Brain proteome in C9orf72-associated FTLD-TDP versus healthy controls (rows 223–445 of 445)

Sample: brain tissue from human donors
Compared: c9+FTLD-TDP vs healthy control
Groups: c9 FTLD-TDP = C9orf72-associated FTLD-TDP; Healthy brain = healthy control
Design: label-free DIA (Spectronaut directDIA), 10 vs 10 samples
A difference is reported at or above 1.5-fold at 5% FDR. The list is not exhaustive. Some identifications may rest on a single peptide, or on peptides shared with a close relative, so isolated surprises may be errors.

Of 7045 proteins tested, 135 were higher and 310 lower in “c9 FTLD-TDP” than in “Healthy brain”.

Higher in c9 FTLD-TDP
gene,protein,fold_change,q
RDX,Radixin,1.6-fold,0.01
HTRA1,Serine protease HTRA1,1.6-fold,0.03
RENBP,N-acylglucosamine 2-epimerase,1.6-fold,0.05
LAP3,Cytosol aminopeptidase,1.6-fold,0.02
PYGL,"Glycogen phosphorylase, liver form",1.6-fold,0.03
CD151,CD151 antigen,1.6-fold,0.03
WASF2,Actin-binding protein WASF2,1.6-fold,0.04
THUMPD1,THUMP domain-containing protein 1,1.6-fold,0.03
LHPP,Phospholysine phosphohistidine inorganic pyrophosphate phosphatase,1.6-fold,0.03
BCAN,Brevican core protein,1.6-fold,0.05
NUDT5,ADP-sugar pyrophosphatase,1.6-fold,0.02
LTA4H,Leukotriene A-4 hydrolase,1.6-fold,0.02
SEPTIN2,Septin-2,1.5-fold,0.03
CNTN1,Contactin-1,1.5-fold,0.02
ACSS3,"Acyl-CoA synthetase short-chain family member 3, mitochondrial",1.5-fold,0.03
PSMB8,Proteasome subunit beta type-8,1.5-fold,0.03
MPDZ,Multiple PDZ domain protein,1.5-fold,0.03
NPEPL1,Probable aminopeptidase NPEPL1,1.5-fold,0.04
LGALS3,Galectin-3,1.5-fold,0.03
MSN,Moesin,1.5-fold,0.05
ALDH7A1,Alpha-aminoadipic semialdehyde dehydrogenase,1.5-fold,0.04
ERAP1,Endoplasmic reticulum aminopeptidase 1,1.5-fold,0.03
RCC2,Protein RCC2,1.5-fold,0.02
ALCAM,CD166 antigen,1.5-fold,0.04

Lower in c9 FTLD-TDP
symbol,protein_name,fold_change,q
ATAD3A,ATPase family AAA domain-containing protein 3A,2.3-fold,0.03
SEC23A,Protein transport protein Sec23A,2.3-fold,0.02
MYO5A,Unconventional myosin-Va,2.3-fold,0.02
EIF4G2,Eukaryotic translation initiation factor 4 gamma 2,2.3-fold,0.03
PDE1B,"Dual specificity calcium/calmodulin-dependent 3',5'-cyclic nucleotide phosphodiesterase 1B",2.3-fold,0.02
ATPAF1,ATP synthase mitochondrial F1 complex assembly factor 1,2.3-fold,0.02
RAP1GAP2,Rap1 GTPase-activating protein 2,2.3-fold,0.02
TUBA8,Tubulin alpha-8 chain,2.3-fold,0.02
OPTN,Optineurin,2.3-fold,0.05
MPP1,55 kDa erythrocyte membrane protein,2.3-fold,0.02
AAK1,AP2-associated protein kinase 1,2.3-fold,0.05
ARIH1,E3 ubiquitin-protein ligase ARIH1,2.3-fold,0.04
PPIL3,Peptidyl-prolyl cis-trans isomerase-like 3,2.2-fold,0.03
UFL1,E3 UFM1-protein ligase 1,2.2-fold,0.01
EHD3,EH domain-containing protein 3,2.2-fold,0.02
SLC27A4,Long-chain fatty acid transport protein 4,2.2-fold,0.04
PRKRA,Interferon-inducible double-stranded RNA-dependent protein kinase activator A,2.2-fold,0.04
UMPS,Uridine 5'-monophosphate synthase,2.2-fold,0.02
ANKMY2,Ankyrin repeat and MYND domain-containing protein 2,2.2-fold,0.02
CADPS,Calcium-dependent secretion activator 1,2.2-fold,0.02
ISCA1,"Iron-sulfur cluster assembly 1 homolog, mitochondrial",2.2-fold,0.02
SCN3A,Sodium channel protein type 3 subunit alpha,2.2-fold,0.02
MRPS9,Small ribosomal subunit protein uS9m,2.2-fold,0.02
PHF24,PHD finger protein 24,2.2-fold,0.03
IP6K1,Inositol hexakisphosphate kinase 1,2.2-fold,0.03
MARS1,"Methionine--tRNA ligase, cytoplasmic",2.2-fold,0.02
MAPK10,Mitogen-activated protein kinase 10,2.2-fold,0.01
ARHGEF11,Rho guanine nucleotide exchange factor 11,2.1-fold,0.03
SMAP1,Stromal membrane-associated protein 1,2.1-fold,0.03
DBT,"Lipoamide acyltransferase component of branched-chain alpha-keto acid dehydrogenase complex, mitochondrial",2.1-fold,0.02
USO1,General vesicular transport factor p115,2.1-fold,0.03
NPTX2,Neuronal pentraxin-2,2.1-fold,0.05
PLCL2,Inactive phospholipase C-like protein 2,2.1-fold,0.01
ARHGEF7,Rho guanine nucleotide exchange factor 7,2.1-fold,0.02
MAP2K4,Dual specificity mitogen-activated protein kinase kinase 4,2.1-fold,0.02
PIK3R4,Phosphoinositide 3-kinase regulatory subunit 4,2.1-fold,0.02
ATG3,Ubiquitin-like-conjugating enzyme ATG3,2.1-fold,0.04
HTT,Huntingtin,2.1-fold,0.03
ARHGEF12,Rho guanine nucleotide exchange factor 12,2.1-fold,0.03
NRBP2,Nuclear receptor-binding protein 2,2.1-fold,0.04
SCYL1,N-terminal kinase-like protein,2.1-fold,0.04
ATG9A,Autophagy-related protein 9A,2.1-fold,0.05
RIC8A,Chaperone Ric-8A,2.1-fold,0.01
SLC27A1,Long-chain fatty acid transport protein 1,2.1-fold,0.02
COA7,Cytochrome c oxidase assembly factor 7,2.1-fold,0.03
FASN,Fatty acid synthase,2.1-fold,0.04
GNAZ,Guanine nucleotide-binding protein G(z) subunit alpha,2.1-fold,0.02
CAP2,Adenylyl cyclase-associated protein 2,2.1-fold,0.02
DMD,Dystrophin,2-fold,0.04
WDR1,WD repeat-containing protein 1,2-fold,0.04
HNRNPA1,Heterogeneous nuclear ribonucleoprotein A1,2-fold,0.02
PEX5L,PEX5-related protein,2-fold,0.04
SLIRP,"SRA stem-loop-interacting RNA-binding protein, mitochondrial",2-fold,0.03
VPS51,Vacuolar protein sorting-associated protein 51 homolog,2-fold,0.02
XRCC5,X-ray repair cross-complementing protein 5,2-fold,0.03
COG5,Conserved oligomeric Golgi complex subunit 5,2-fold,0.05
VPS33A,Vacuolar protein sorting-associated protein 33A,2-fold,0.02
USP5,Ubiquitin carboxyl-terminal hydrolase 5,2-fold,0.03
RAPGEF2,Rap guanine nucleotide exchange factor 2,2-fold,0.02
SNX3,Sorting nexin-3,2-fold,0.03
CSE1L,Exportin-2,2-fold,0.03
CDC42BPB,Serine/threonine-protein kinase MRCK beta,2-fold,0.02
TRIM28,Transcription intermediary factor 1-beta,2-fold,0.03
AP3D1,AP-3 complex subunit delta-1,2-fold,0.04
MBNL1,Muscleblind-like protein 1,2-fold,0.04
WDR81,WD repeat-containing protein 81,2-fold,0.04
PGAM5,"Serine/threonine-protein phosphatase PGAM5, mitochondrial",2-fold,0.02
TBC1D9B,TBC1 domain family member 9B,2-fold,0.05
C3orf33,Protein C3orf33,2-fold,0.03
RUFY3,Protein RUFY3,2-fold,0.04
TUBA4A,Tubulin alpha-4A chain,2-fold,0.03
MTFR1L,Mitochondrial fission regulator 1-like,2-fold,0.05
WDR54,WD repeat-containing protein 54,2-fold,0.02
EPB41L1,Band 4.1-like protein 1,1.9-fold,0.01
HSPA12A,Heat shock 70 kDa protein 12A,1.9-fold,0.03
KIAA0513,Uncharacterized protein KIAA0513,1.9-fold,0.02
PLPBP,Pyridoxal phosphate homeostasis protein,1.9-fold,0.01
ATAD1,Outer mitochondrial transmembrane helix translocase,1.9-fold,0.02
FAF1,FAS-associated factor 1,1.9-fold,0.04
PIP4K2B,Phosphatidylinositol 5-phosphate 4-kinase type-2 beta,1.9-fold,0.03
RANBP1,Ran-specific GTPase-activating protein,1.9-fold,0.01
NLRC5,Protein NLRC5,1.9-fold,0.04
TUBB4B,Tubulin beta-4B chain,1.9-fold,0.04
OTUB1,Ubiquitin thioesterase OTUB1,1.9-fold,0.02
RELCH,RAB11-binding protein RELCH,1.9-fold,0.04
FARSA,Phenylalanine--tRNA ligase alpha subunit,1.9-fold,0.03
PSD3,PH and SEC7 domain-containing protein 3,1.9-fold,0.04
COPA,Coatomer subunit alpha,1.9-fold,0.02
PRPF31,U4/U6 small nuclear ribonucleoprotein Prp31,1.9-fold,0.04
SEC22B,Vesicle-trafficking protein SEC22b,1.9-fold,0.02
CAMK1,Calcium/calmodulin-dependent protein kinase type 1,1.9-fold,0.03
UBE2D1,Ubiquitin-conjugating enzyme E2 D1,1.9-fold,0.01
TARDBP,TAR DNA-binding protein 43,1.9-fold,0.02
RALBP1,RalA-binding protein 1,1.9-fold,0.04
RAB11FIP5,Rab11 family-interacting protein 5,1.9-fold,0.03
CNNM4,Metal transporter CNNM4,1.9-fold,0.03
ESYT1,Extended synaptotagmin-1,1.9-fold,0.01
TNPO2,Transportin-2,1.9-fold,0.03
RALGAPB,Ral GTPase-activating protein subunit beta,1.9-fold,0.03
RPTOR,Regulatory-associated protein of mTOR,1.9-fold,0.02
USP9Y,Ubiquitin carboxyl-terminal hydrolase 9Y,1.9-fold,0.03
EHD2,EH domain-containing protein 2,1.9-fold,0.03
TTLL12,Tubulin--tyrosine ligase-like protein 12,1.9-fold,0.04
MTMR1,Phosphatidylinositol-3-phosphate phosphatase MTMR1,1.9-fold,0.01
CDK5,Cyclin-dependent kinase 5,1.8-fold,0.02
DRG2,Developmentally-regulated GTP-binding protein 2,1.8-fold,0.02
IARS1,"Isoleucine--tRNA ligase, cytoplasmic",1.8-fold,0.04
USP9X,Ubiquitin carboxyl-terminal hydrolase 9X,1.8-fold,0.04
MRPS28,Small ribosomal subunit protein bS1m,1.8-fold,0.04
VTA1,Vacuolar protein sorting-associated protein VTA1 homolog,1.8-fold,0.04
VPS4A,Vacuolar protein sorting-associated protein 4A,1.8-fold,0.05
STXBP1,Syntaxin-binding protein 1,1.8-fold,0.02
UBA6,Ubiquitin-like modifier-activating enzyme 6,1.8-fold,0.04
MAP2K2,Dual specificity mitogen-activated protein kinase kinase 2,1.8-fold,0.03
HSPA4L,Heat shock 70 kDa protein 4L,1.8-fold,0.02
GLS2,"Glutaminase liver isoform, mitochondrial",1.8-fold,0.05
UPF2,Regulator of nonsense transcripts 2,1.8-fold,0.05
COPG1,Coatomer subunit gamma-1,1.8-fold,0.01
DNM2,Dynamin-2,1.8-fold,0.04
SLC12A4,Solute carrier family 12 member 4,1.8-fold,0.04
SH2D5,SH2 domain-containing protein 5,1.8-fold,0.04
FARSB,Phenylalanine--tRNA ligase beta subunit,1.8-fold,0.02
PRKAR1B,cAMP-dependent protein kinase type I-beta regulatory subunit,1.8-fold,0.03
MADD,MAP kinase-activating death domain protein,1.8-fold,0.02
ECPAS,Proteasome adapter and scaffold protein ECM29,1.8-fold,0.04
CORO2B,Coronin-2B,1.8-fold,0.03
DCLK2,Serine/threonine-protein kinase DCLK2,1.8-fold,0.02
GYS1,"Glycogen [starch] synthase, muscle",1.8-fold,0.04
AP3M2,AP-3 complex subunit mu-2,1.8-fold,0.03
HNRNPH1,Heterogeneous nuclear ribonucleoprotein H,1.8-fold,0.03
UBA5,Ubiquitin-like modifier-activating enzyme 5,1.8-fold,0.04
PIP5K1C,Phosphatidylinositol 4-phosphate 5-kinase type-1 gamma,1.8-fold,0.04
PTPRS,Receptor-type tyrosine-protein phosphatase S,1.8-fold,0.02
SARS2,"Serine--tRNA ligase, mitochondrial",1.8-fold,0.03
VPS53,Vacuolar protein sorting-associated protein 53 homolog,1.8-fold,0.03
RALY,RNA-binding protein Raly,1.8-fold,0.05
PIP5K1A,Phosphatidylinositol 4-phosphate 5-kinase type-1 alpha,1.8-fold,0.05
TTC7B,Tetratricopeptide repeat protein 7B,1.8-fold,0.02
XRCC6,X-ray repair cross-complementing protein 6,1.8-fold,0.04
BLTP1,Bridge-like lipid transfer protein family member 1,1.8-fold,0.02
AARS1,"Alanine--tRNA ligase, cytoplasmic",1.7-fold,0.03
SUPV3L1,"ATP-dependent RNA helicase SUPV3L1, mitochondrial",1.7-fold,0.03
GFOD1,Glucose-fructose oxidoreductase domain-containing protein 1,1.7-fold,0.03
MAPK9,Mitogen-activated protein kinase 9,1.7-fold,0.02
RRM2B,Ribonucleoside-diphosphate reductase subunit M2 B,1.7-fold,0.04
SCAI,Protein SCAI,1.7-fold,0.04
PMVK,Phosphomevalonate kinase,1.7-fold,0.04
HNRNPU,Heterogeneous nuclear ribonucleoprotein U,1.7-fold,0.03
HYCC2,Hyccin 2,1.7-fold,0.03
YARS2,"Tyrosine--tRNA ligase, mitochondrial",1.7-fold,0.03
TUBG1,Tubulin gamma-1 chain,1.7-fold,0.04
RTRAF,"RNA transcription, translation and transport factor protein",1.7-fold,0.03
GSTK1,Glutathione S-transferase kappa 1,1.7-fold,0.03
HECTD4,Probable E3 ubiquitin-protein ligase HECTD4,1.7-fold,0.03
ITSN1,Intersectin-1,1.7-fold,0.02
ABR,Active breakpoint cluster region-related protein,1.7-fold,0.03
NFS1,Cysteine desulfurase,1.7-fold,0.01
TUBB6,Tubulin beta-6 chain,1.7-fold,0.05
ABLIM2,Actin-binding LIM protein 2,1.7-fold,0.02
EPB41L3,Band 4.1-like protein 3,1.7-fold,0.02
PHAF1,Phagosome assembly factor 1,1.7-fold,0.04
HNRNPUL2,Heterogeneous nuclear ribonucleoprotein U-like protein 2,1.7-fold,0.02
PISD,"Phosphatidylserine decarboxylase proenzyme, mitochondrial",1.7-fold,0.03
GSK3B,Glycogen synthase kinase-3 beta,1.7-fold,0.04
PIK3CA,"Phosphatidylinositol 4,5-bisphosphate 3-kinase catalytic subunit alpha isoform",1.7-fold,0.03
ARHGAP1,Rho GTPase-activating protein 1,1.7-fold,0.05
MMAB,Corrinoid adenosyltransferase MMAB,1.7-fold,0.03
SYNE1,Nesprin-1,1.6-fold,0.03
ARPIN,Arpin,1.6-fold,0.04
AP1G1,AP-1 complex subunit gamma-1,1.6-fold,0.03
ZYG11B,Protein zyg-11 homolog B,1.6-fold,0.03
NSF,Vesicle-fusing ATPase,1.6-fold,0.05
PSMC5,26S proteasome regulatory subunit 8,1.6-fold,0.04
ACBD3,Golgi resident protein GCP60,1.6-fold,0.02
STUB1,E3 ubiquitin-protein ligase CHIP,1.6-fold,0.03
TFRC,Transferrin receptor protein 1,1.6-fold,0.03
MAPK8IP3,C-Jun-amino-terminal kinase-interacting protein 3,1.6-fold,0.02
RRM2,Ribonucleoside-diphosphate reductase subunit M2,1.6-fold,0.03
ELOB,Elongin-B,1.6-fold,0.03
FDFT1,Squalene synthase,1.6-fold,0.02
PCDHB14,Protocadherin beta-14,1.6-fold,0.04
GABRB2,Gamma-aminobutyric acid receptor subunit beta-2,1.6-fold,0.02
F8A1,40-kDa huntingtin-associated protein,1.6-fold,0.02
PSMD14,26S proteasome non-ATPase regulatory subunit 14,1.6-fold,0.03
MRPL39,Large ribosomal subunit protein mL39,1.6-fold,0.04
EXOC4,Exocyst complex component 4,1.6-fold,0.03
EHD1,EH domain-containing protein 1,1.6-fold,0.04
SRGAP2,SLIT-ROBO Rho GTPase-activating protein 2,1.6-fold,0.04
MICAL3,[F-actin]-monooxygenase MICAL3,1.6-fold,0.02
VPS50,Syndetin,1.6-fold,0.02
PFKL,"ATP-dependent 6-phosphofructokinase, liver type",1.6-fold,0.02
DYNC1H1,Cytoplasmic dynein 1 heavy chain 1,1.6-fold,0.02
MAIP1,"m-AAA protease-interacting protein 1, mitochondrial",1.5-fold,0.03
UBR4,E3 ubiquitin-protein ligase UBR4,1.5-fold,0.02
WDR7,WD repeat-containing protein 7,1.5-fold,0.03
GGA3,ADP-ribosylation factor-binding protein GGA3,1.5-fold,0.05
MTOR,Serine/threonine-protein kinase mTOR,1.5-fold,0.04
OGDH,2-oxoglutarate dehydrogenase complex component E1,1.5-fold,0.03
HSP90AB1,Heat shock protein HSP 90-beta,1.5-fold,0.04